# Plasma lipids of 129S1/SvImJ mice on high-fat diet compared with chow

129S1/SvImJ mice from Jackson Laboratory were given a lard-based diet with 60% of calories from fat from 7 to 11 weeks of age, with placebo in the drinking water. They are compared with chow-fed mice of the same strain. Unlike the generalization that 129 substrains resist diet-induced obesity, 129S1/SvImJ mice from Jackson Laboratory are prone to diet-induced obesity and insulin resistance, much like C57BL/6J, whereas 129S6/SvEvTac mice from Taconic are relatively protected. Plasma was taken after a 2-hour fast and lipids were measured by C8 LC-MS in positive ion mode.

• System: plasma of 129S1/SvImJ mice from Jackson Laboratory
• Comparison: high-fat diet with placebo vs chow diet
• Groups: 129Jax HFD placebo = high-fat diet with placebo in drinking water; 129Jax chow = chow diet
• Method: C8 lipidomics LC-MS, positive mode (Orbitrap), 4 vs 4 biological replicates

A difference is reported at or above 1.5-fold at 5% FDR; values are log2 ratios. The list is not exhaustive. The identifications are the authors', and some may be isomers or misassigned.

Of 157 compounds tested, 19 were higher and 29 lower in “129Jax HFD placebo” than in “129Jax chow”.

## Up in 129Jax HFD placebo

| Molecule | Log2 fold change | q |
| --- | --- | --- |
| DG 38:5 | +1.9 | 0.01 |
| TG 52:0 | +1.8 | 0.002 |
| SM 18:1;O2/14:0 | +1.5 | 9e-05 |
| TG 52:1 | +1.5 | 0.001 |
| SM 18:1;O2/18:2 | +1.4 | 0.0006 |
| PE P-38:4 or PE O-38:5 | +1.2 | 0.0002 |
| SM 18:1;O2/20:0 | +1.1 | 0.0002 |
| PC 38:4 | +1.0 | 0.0003 |
| TG 50:0 | +0.9 | 0.02 |
| TG 54:2 | +0.9 | 0.01 |
| PE P-36:4 or PE O-36:5 | +0.9 | 0.002 |
| PC 36:1 | +0.7 | 0.001 |
| PC 36:4 | +0.7 | 0.001 |
| PC P-38:3 or PC O-38:4 | +0.7 | 0.004 |
| PE 38:4 | +0.7 | 0.006 |
| CE 20:4 | +0.7 | 0.001 |
| LPC 20:4 | +0.7 | 0.02 |
| TG 58:6 | +0.6 | 0.01 |
| PC P-40:6 or PC O-40:7 | +0.6 | 0.01 |

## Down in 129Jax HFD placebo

| Molecule | Log2 fold change | q |
| --- | --- | --- |
| TG 52:7 | -5.2 | 0.0003 |
| PC P-36:5 | -3.8 | 1e-06 |
| CE 20:5 | -3.1 | 2e-07 |
| TG 54:8 | -2.9 | 2e-05 |
| TG 54:7 | -2.3 | 7e-06 |
| TG 58:11 | -2.1 | 0.0003 |
| PS 34:0 | -1.9 | 0.0002 |
| TG 60:12 | -1.8 | 0.0006 |
| TG 56:9 | -1.7 | 3e-05 |
| TG 56:8 | -1.6 | 3e-05 |
| TG 58:10 | -1.3 | 0.0003 |
| PE 34:0 | -1.2 | 0.003 |
| CE 22:4 | -1.1 | 0.002 |
| LPC 14:0 | -1.1 | 0.002 |
| TG 58:8 | -1.0 | 0.0003 |
| TG 52:6 | -1.0 | 0.003 |
| TG 52:5 | -0.9 | 0.02 |
| CE 16:1 | -0.9 | 0.0005 |
| TG 56:7 | -0.9 | 0.0002 |
| LPE 22:6 | -0.9 | 0.005 |
| PC 32:2 | -0.9 | 0.002 |
| SM 18:1;O2/24:0 | -0.8 | 0.0008 |
| LPC 16:1 | -0.8 | 0.001 |
| PE 40:6 | -0.8 | 0.02 |
| LPE 16:0 | -0.7 | 0.01 |
| Cer 18:1;O2/24:1 | -0.7 | 0.04 |
| PC 40:10 | -0.7 | 0.001 |
| PE 38:6 | -0.7 | 0.03 |
| Cer 18:1;O2/24:0 | -0.7 | 0.05 |

Polyunsaturated species such as TG 52:7, PC P-36:5, CE 20:5 and TG 54:8 drop sharply on the high-fat diet, as expected when a lard-based diet replaces chow. Saturated or low-unsaturation triacylglycerols (TG 52:0, TG 52:1, TG 50:0) increase, in line with the fatty acid makeup of lard, along with DG 38:5 and sphingomyelins SM 18:1;O2/14:0, 18:2 and 20:0, while SM 18:1;O2/24:0 falls. Diet composition differs in more than fat content.